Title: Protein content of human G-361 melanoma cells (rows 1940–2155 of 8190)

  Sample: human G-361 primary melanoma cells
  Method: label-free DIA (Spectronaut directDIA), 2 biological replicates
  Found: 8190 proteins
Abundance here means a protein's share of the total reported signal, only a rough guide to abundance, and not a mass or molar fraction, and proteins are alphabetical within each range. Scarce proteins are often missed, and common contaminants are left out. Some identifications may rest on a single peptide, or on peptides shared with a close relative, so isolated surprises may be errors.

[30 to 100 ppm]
  AAK1 (AP2-associated protein kinase 1)
  AARS2 (Alanine--tRNA ligase, mitochondrial)
  AARSD1 (Alanyl-tRNA editing protein Aarsd1)
  ABCD3 (ATP-binding cassette sub-family D member 3)
  ABCF1 (ATP-binding cassette sub-family F member 1)
  ACACA (Acetyl-CoA carboxylase 1)
  ACOT8 (Acyl-coenzyme A thioesterase 8)
  ACOT9 (Acyl-coenzyme A thioesterase 9, mitochondrial)
  ALDH16A1 (Aldehyde dehydrogenase family 16 member A1)
  ALDH6A1 (Methylmalonate-semialdehyde/malonate-semialdehyde dehydrogenase [acylating], mitochondrial)
  ANKRD28 (Serine/threonine-protein phosphatase 6 regulatory ankyrin repeat subunit A)
  AP3M1 (AP-3 complex subunit mu-1)
  APOOL (MICOS complex subunit MIC27)
  AQR (RNA helicase aquarius)
  ARF6 (ADP-ribosylation factor 6)
  ARFIP1 (Arfaptin-1)
  ARPC1A (Actin-related protein 2/3 complex subunit 1A)
  ATP5F1E/ATP5F1EP2 (ATP synthase F(1) complex subunit epsilon, mitochondrial)
  ATP5MJ (ATP synthase F(0) complex subunit j, mitochondrial)
  ATP6AP1 (V-type proton ATPase subunit S1)
  ATP6V1D (V-type proton ATPase subunit D)
  BTF3L4 (Transcription factor BTF3 homolog 4)
  C11orf98 (Uncharacterized protein C11orf98)
  CCDC43 (Coiled-coil domain-containing protein 43)
  CDK1 (Cyclin-dependent kinase 1)
  CIRBP (Cold-inducible RNA-binding protein)
  CLCN7 (H(+)/Cl(-) exchange transporter 7)
  CLPB (Mitochondrial disaggregase)
  CLPX (ATP-dependent clpX-like chaperone, mitochondrial)
  CLTB (Clathrin light chain B)
  CNN3 (Calponin-3)
  CNPY4 (Protein canopy homolog 4)
  CPVL (Probable serine carboxypeptidase CPVL)
  DBR1 (Lariat debranching enzyme)
  DCAF8 (DDB1- and CUL4-associated factor 8)
  DERL1 (Derlin-1)
  DHX30 (ATP-dependent RNA helicase DHX30)
  DIS3 (Exosome complex exonuclease RRP44)
  DNAAF5 (Dynein axonemal assembly factor 5)
  DNAJA1 (DnaJ homolog subfamily A member 1)
  DNAJA3 (DnaJ homolog subfamily A member 3, mitochondrial)
  DNAJC13 (DnaJ homolog subfamily C member 13)
  DNTTIP2 (Deoxynucleotidyltransferase terminal-interacting protein 2)
  ECI2 (Enoyl-CoA delta isomerase 2)
  EDC3 (Enhancer of mRNA-decapping protein 3)
  EDC4 (Enhancer of mRNA-decapping protein 4)
  EHD3 (EH domain-containing protein 3)
  ERLIN2 (Erlin-2)
  ESF1 (ESF1 homolog)
  EXOC4 (Exocyst complex component 4)
  EXOSC6 (Exosome complex component MTR3)
  FASTKD2 (FAST kinase domain-containing protein 2, mitochondrial)
  FLOT1 (Flotillin-1)
  FNTA (Protein farnesyltransferase/geranylgeranyltransferase type-1 subunit alpha)
  GALK2 (N-acetylgalactosamine kinase)
  GDF15 (Growth/differentiation factor 15)
  GIT1 (ARF GTPase-activating protein GIT1)
  GNAS (Guanine nucleotide-binding protein G(s) subunit alpha isoforms short)
  GOLGB1 (Golgin subfamily B member 1)
  GOLT1B (Vesicle transport protein GOT1B)
  GSTM2 (Glutathione S-transferase Mu 2)
  GSTM3 (Glutathione S-transferase Mu 3)
  GUK1 (Guanylate kinase)
  H1-5 (Histone H1.5)
  HMOX2 (Heme oxygenase 2)
  HPS5 (BLOC-2 complex member HPS5)
  HSPB8 (Heat shock protein beta-8)
  IGFBP7 (Insulin-like growth factor-binding protein 7)
  ILVBL (2-hydroxyacyl-CoA lyase 2)
  KDELR2 (ER lumen protein-retaining receptor 2)
  KDELR3 (ER lumen protein-retaining receptor 3)
  KRI1 (Protein KRI1 homolog)
  KTN1 (Kinectin)
  LACTB (Serine beta-lactamase-like protein LACTB, mitochondrial)
  LAMTOR3 (Ragulator complex protein LAMTOR3)
  LIG3 (DNA ligase 3)
  LLPH (Protein LLP homolog)
  LMCD1 (LIM and cysteine-rich domains protein 1)
  LZIC (Protein LZIC)
  MAGEB2 (Melanoma-associated antigen B2)
  MAOB (Amine oxidase [flavin-containing] B)
  MAP1LC3B2/MAP1LC3B (Microtubule-associated protein 1 light chain 3 beta 2)
  MCFD2 (Multiple coagulation factor deficiency protein 2)
  MCM4 (DNA replication licensing factor MCM4)
  MCM6 (DNA replication licensing factor MCM6)
  METTL3 (N(6)-adenosine-methyltransferase catalytic subunit METTL3)
  MICOS13 (MICOS complex subunit MIC13)
  MMP14 (Matrix metalloproteinase-14)
  MOB4 (MOB-like protein phocein)
  MRPL1 (Large ribosomal subunit protein uL1m)
  MRPL15 (Large ribosomal subunit protein uL15m)
  MRPL41 (Large ribosomal subunit protein mL41)
  MRPL43 (Large ribosomal subunit protein mL43)
  MRPL46 (Large ribosomal subunit protein mL46)
  MRPL53 (Large ribosomal subunit protein mL53)
  MRPS23 (Small ribosomal subunit protein mS23)
  MSH6 (DNA mismatch repair protein Msh6)
  MSTO1 (Protein misato homolog 1)
  MT-ND6 (NADH-ubiquinone oxidoreductase chain 6)
  MTCH1 (Mitochondrial carrier homolog 1)
  MYO18A (Unconventional myosin-XVIIIa)
  NDUFA7 (NADH dehydrogenase [ubiquinone] 1 alpha subcomplex subunit 7)
  NDUFB7 (NADH dehydrogenase [ubiquinone] 1 beta subcomplex subunit 7)
  NDUFS6 (NADH dehydrogenase [ubiquinone] iron-sulfur protein 6, mitochondrial)
  NIT1 (Deaminated glutathione amidase)
  NLE1 (Notchless protein homolog 1)
  NOL10 (Nucleolar protein 10)
  NOP16 (Nucleolar protein 16)
  NPM3 (Nucleoplasmin-3)
  NUBP2 (Cytosolic Fe-S cluster assembly factor NUBP2)
  NUDCD2 (NudC domain-containing protein 2)
  NUFIP2 (FMR1-interacting protein NUFIP2)
  NUP107 (Nuclear pore complex protein Nup107)
  NUP160 (Nuclear pore complex protein Nup160)
  NUP37 (Nucleoporin Nup37)
  NUP50 (Nuclear pore complex protein Nup50)
  OSTM1 (Osteopetrosis-associated transmembrane protein 1)
  P3H1 (Prolyl 3-hydroxylase 1)
  PACSIN3 (Protein kinase C and casein kinase substrate in neurons protein 3)
  PAK1 (Serine/threonine-protein kinase PAK 1)
  PALS2 (Protein PALS2)
  PARN (Poly(A)-specific ribonuclease PARN)
  PBXIP1 (Pre-B-cell leukemia transcription factor-interacting protein 1)
  PDIA5 (Protein disulfide-isomerase A5)
  PEX14 (Peroxisomal membrane protein PEX14)
  PEX19 (Peroxisomal biogenesis factor 19)
  PGM2 (Phosphopentomutase)
  PGM3 (Phosphoacetylglucosamine mutase)
  PHPT1 (14 kDa phosphohistidine phosphatase)
  PLPBP (Pyridoxal phosphate homeostasis protein)
  PNKP (Bifunctional polynucleotide phosphatase/kinase)
  POLDIP2 (Polymerase delta-interacting protein 2)
  POLR2B (DNA-directed RNA polymerase II subunit RPB2)
  POP1 (Ribonucleases P/MRP protein subunit POP1)
  PPFIBP2 (Liprin-beta-2)
  PPID (Peptidyl-prolyl cis-trans isomerase D)
  PPP2R5D (Serine/threonine-protein phosphatase 2A 56 kDa regulatory subunit delta isoform)
  PPP4C (Serine/threonine-protein phosphatase 4 catalytic subunit)
  PRUNE1 (Exopolyphosphatase PRUNE1)
  PSME4 (Proteasome activator complex subunit 4)
  PTPN11 (Tyrosine-protein phosphatase non-receptor type 11)
  PTPN23 (Tyrosine-protein phosphatase non-receptor type 23)
  PTTG1IP (Pituitary tumor-transforming gene 1 protein-interacting protein)
  PUS1 (Pseudouridylate synthase 1 homolog)
  RAB18 (Ras-related protein Rab-18)
  RAB5C (Ras-related protein Rab-5C)
  RAD21 (Double-strand-break repair protein rad21 homolog)
  RALA (Ras-related protein Ral-A)
  RBM42 (RNA-binding protein 42)
  RELA (Transcription factor p65)
  RFC2 (Replication factor C subunit 2)
  RGPD5 (RANBP2-like and GRIP domain-containing protein 5/6)
  RIC8A (Chaperone Ric-8A)
  RNF114 (E3 ubiquitin-protein ligase RNF114)
  RPA3 (Replication protein A 14 kDa subunit)
  RPP30 (Ribonuclease P protein subunit p30)
  RRP15 (RRP15-like protein)
  RRP8 (Ribosomal RNA-processing protein 8)
  SARS2 (Serine--tRNA ligase, mitochondrial)
  SASH1 (SAM and SH3 domain-containing protein 1)
  SCAMP4 (Secretory carrier-associated membrane protein 4)
  SCPEP1 (Retinoid-inducible serine carboxypeptidase)
  SCYL1 (N-terminal kinase-like protein)
  SDF2L1 (Stromal cell-derived factor 2-like protein 1)
  SEC23B (Protein transport protein Sec23B)
  SH3KBP1 (SH3 domain-containing kinase-binding protein 1)
  SKIC3 (Superkiller complex protein 3)
  SLC27A1 (Long-chain fatty acid transport protein 1)
  SLC44A1 (Choline transporter-like protein 1)
  SMARCA5 (SWI/SNF-related matrix-associated actin-dependent regulator of chromatin subfamily A member 5)
  SMC1A (Structural maintenance of chromosomes protein 1A)
  SMS (Spermine synthase)
  SNAP29 (Synaptosomal-associated protein 29)
  SNW1 (SNW domain-containing protein 1)
  SNX8 (Sorting nexin-8)
  SON (Protein SON)
  SPG21 (Maspardin)
  SPOUT1 (28S rRNA (uridine-N(3))-methyltransferase)
  SRPRB (Signal recognition particle receptor subunit beta)
  STAT2 (Signal transducer and activator of transcription 2)
  SUPT4H1 (Transcription elongation factor SPT4)
  SUPV3L1 (ATP-dependent RNA helicase SUPV3L1, mitochondrial)
  SYNGR2 (Synaptogyrin-2)
  TBC1D15 (TBC1 domain family member 15)
  TBCD (Tubulin-specific chaperone D)
  TBL2 (Transducin beta-like protein 2)
  TBL3 (Transducin beta-like protein 3)
  TECR (Very-long-chain enoyl-CoA reductase)
  TFAM (Transcription factor A, mitochondrial)
  TGOLN2 (Trans-Golgi network integral membrane protein 2)
  TIMM9 (Mitochondrial import inner membrane translocase subunit Tim9)
  TKFC (Triokinase/FMN cyclase)
  TM9SF3 (Transmembrane 9 superfamily member 3)
  TMED5 (Transmembrane emp24 domain-containing protein 5)
  TMEM102 (Transmembrane protein 102)
  TMX1 (Thioredoxin-related transmembrane protein 1)
  TOP1 (DNA topoisomerase 1)
  TOP2B (DNA topoisomerase 2-beta)
  TRPV2 (Transient receptor potential cation channel subfamily V member 2)
  TSG101 (Tumor susceptibility gene 101 protein)
  TSKS (Testis-specific serine kinase substrate)
  UBL4A (Ubiquitin-like protein 4A)
  UBQLN1 (Ubiquilin-1)
  ULK1 (Serine/threonine-protein kinase ULK1)
  UQCRQ (Cytochrome b-c1 complex subunit 8)
  USP7 (Ubiquitin carboxyl-terminal hydrolase 7)
  UTP14A (U3 small nucleolar RNA-associated protein 14 homolog A)
  VAC14 (Protein VAC14 homolog)
  VPS28 (Vacuolar protein sorting-associated protein 28 homolog)
  WDR3 (WD repeat-containing protein 3)
  WDR33 (pre-mRNA 3' end processing protein WDR33)
  WDR75 (WD repeat-containing protein 75)
  YES1 (Tyrosine-protein kinase Yes)
  YKT6 (Synaptobrevin homolog YKT6)
  ZFR (Zinc finger RNA-binding protein)
  ZNRD2 (Protein ZNRD2)